== YWHAG (Tyrosine 3-monooxygenase/tryptophan 5-monooxygenase activation protein gamma), Sus scrofa ==

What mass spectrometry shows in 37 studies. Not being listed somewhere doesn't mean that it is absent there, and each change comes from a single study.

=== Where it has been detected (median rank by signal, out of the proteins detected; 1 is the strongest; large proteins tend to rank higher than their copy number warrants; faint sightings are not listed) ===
  cerebral cortex	rank 29 of 4600 (1 study)
  stomach fundus	rank 42 of 2400 (1 study)
  lung	rank 50 of 2800 (2 studies, 17 to 83)
  proximal colon	rank 68 of 3500 (1 study)
  duodenum	rank 71 of 3500 (1 study)
  distal colon	rank 70 of 3200 (1 study)
  ileum	rank 71 of 3300 (1 study)
  jejunum	rank 88 of 3500 (1 study)
  cecum	rank 100 of 3500 (1 study)
  caudate nucleus	rank 140 of 5100 (1 study)
  stomach pylorus	rank 110 of 3000 (1 study)
  left atrium	rank 190 of 5200 (1 study)
  right atrium	rank 190 of 5200 (1 study)
  endometrium	rank 200 of 5100 (1 study)
  skeletal muscle	rank 120 of 1900 (2 studies, 110 to 130)
  fermented sausage (Sus scrofa with Lactococcus lactis)	rank 120 of 1900 (1 study)
  pancreas	rank 260 of 6000 (1 study)
  lung lower lobe	rank 190 of 3200 (1 study)
  pituitary gland	rank 280 of 6400 (1 study)
  left ventricle	rank 240 of 5000 (1 study)
  right ventricle	rank 260 of 5000 (1 study)
  kidney	rank 230 of 3300 (1 study)
  anterior pituitary cells	rank 320 of 6400 (1 study)
  lung upper lobe	rank 240 of 2900 (1 study)
  lung	rank 320 of 4200 (2 studies, 250 to 380)
  airway leukocytes	rank 240 of 2400 (1 study)
  liver	rank 330 of 3700 (2 studies, 240 to 430)
  heart left ventricle	rank 280 of 2400 (2 studies, 200 to 350)
  IPEC-J2 cells (Sus scrofa with Salmonella enterica)	rank 260 of 2100 (1 study)
  jejunum	rank 210 of 1300 (1 study)
  jejunum (Sus scrofa domesticus with Porcine epidemic diarrhea virus)	rank 210 of 1300 (1 study)
  peripheral blood mononuclear cells	rank 320 of 2800 (1 study)
  IPEC-J2 cells	rank 300 of 2000 (1 study)
  breast	rank 340 of 2200 (1 study)
  heart	rank 360 of 2400 (1 study)
  skeletal muscle	rank 210 of 780 (1 study)
  artery	rank 360 of 2100 (1 study)
  articular cartilage	rank 240 of 520 (1 study)
  granulosa cells	rank 750 of 3700 (2 studies, 350 to 1100)
  oocytes	rank 600 of 1700 (1 study)
  glomerulus	rank 610 of 1400 (1 study)
  sperm	rank 790 of 1700 (1 study)
  sperm	rank 960 of 1800 (1 study)

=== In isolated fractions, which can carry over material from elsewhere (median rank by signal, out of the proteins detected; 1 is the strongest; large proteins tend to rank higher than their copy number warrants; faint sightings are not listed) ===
  kidney, cytosol	rank 120 of 1600 (1 study)
  small intestine, extracellular matrix	rank 100 of 700 (1 study)
  small intestine, decellularized extracellular matrix	rank 70 of 320 (1 study)
  liver, cytosol	rank 150 of 1300 (1 study)
  liver, microsomes	rank 190 of 1600 (1 study)
  stomach, extracellular matrix	rank 150 of 560 (1 study)
  liver, microsomes	rank 520 of 1800 (1 study)
  gastric parietal cells, stimulation-associated vesicles	rank 720 of 2400 (1 study)

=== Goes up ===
  blood plasma of female Yorkshire pigs depleted of abundant proteins, 36 h into the experiment; abdominal sepsis with early APRV vs sham laparotomy: 2.8x (n=4)